Pseudomonas aeruginosa moaB2, Molybdenum cofactor biosynthesis protein B

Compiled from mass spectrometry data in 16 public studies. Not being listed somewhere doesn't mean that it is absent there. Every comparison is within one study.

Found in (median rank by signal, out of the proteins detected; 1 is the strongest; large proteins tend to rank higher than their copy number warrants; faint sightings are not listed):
pellicle biofilm; #120 of 1800 (1 study)
cultured cells; #570 of 2800 (11 studies, middle half 380 to 780)
cultured cells (Pseudomonas aeruginosa with Pseudomonas phage phiKZ); #820 of 3000 (2 studies, 640 to 1000)
intracellular in epithelial cells (Pseudomonas aeruginosa with Homo sapiens); #1100 of 4200 (1 study)
cultured cells (Pseudomonas aeruginosa with Pseudomonas phage WCHPA-P1); #1200 of 3400 (1 study)

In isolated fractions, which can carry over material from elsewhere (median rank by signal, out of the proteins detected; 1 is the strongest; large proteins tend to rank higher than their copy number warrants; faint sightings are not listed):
cultured cells, extracellular vesicles; #430 of 1800 (1 study)
cultured cells, soluble fraction; #650 of 2200 (1 study)

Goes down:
SsoPox W263I lactonase vs inactive SsoPox 5A8 [Pseudomonas aeruginosa PA14 cultures]: 3.1-fold (n=4)
SsoPox W263I plus GcL lactonases vs inactive SsoPox 5A8 [Pseudomonas aeruginosa PA14 cultures]: 2.5-fold (n=4)
carbenicillin (4 h) vs untreated 4 h control [Pseudomonas aeruginosa clinical isolate LESB58 grown in cation-adjusted Mueller-Hinton broth]: 1.7-fold (n=4)
oxaborole-resistant mutant 11 vs wild type [Pseudomonas aeruginosa cultured in LB medium to early stationary phase]: 1.8-fold (n=4)
nutrient-replete growth vs 48 h nitrogen starvation [Pseudomonas aeruginosa UCBPP-PA14 cells in MOPS minimal medium]: 1.5-fold (n=4)